Uncharacterized protein (LOC100783333), Glycine max

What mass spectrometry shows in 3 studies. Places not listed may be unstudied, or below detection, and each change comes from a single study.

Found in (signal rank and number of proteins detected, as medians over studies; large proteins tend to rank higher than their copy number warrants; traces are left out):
* radicle  rank 350 of 3100 (1 study)
* tofu  rank 480 of 1300 (1 study)
* leaf  rank 800 of 1900 (1 study)
* tempeh (microbial community with Glycine max)  rank 630 of 1100 (1 study)